Title: Trypanosoma cruzi RNA guanylyltransferase (TCDM_04464)

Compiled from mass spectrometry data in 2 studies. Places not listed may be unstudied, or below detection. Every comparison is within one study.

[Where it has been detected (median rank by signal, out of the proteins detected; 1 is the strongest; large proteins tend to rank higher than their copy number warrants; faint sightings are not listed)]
• cultured cells — rank 550 of 3400 (2 studies, 510 to 600)
• cultured cells (Trypanosoma cruzi with Rattus norvegicus) — rank 1100 of 3100 (1 study)

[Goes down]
• metacyclic trypomastigotes vs epimastigotes, in Trypanosoma cruzi Sylvio X10 metacyclic trypomastigotes purified from culture vs Trypanosoma cruzi Sylvio X10 epimastigotes from axenic culture: 1.5× (n=4)
• amastigotes vs epimastigotes, in Trypanosoma cruzi Sylvio X10 amastigotes purified from infected H9-C2 cardiomyocyte cultures vs Trypanosoma cruzi Sylvio X10 epimastigotes from axenic culture: 2.1× (n=4)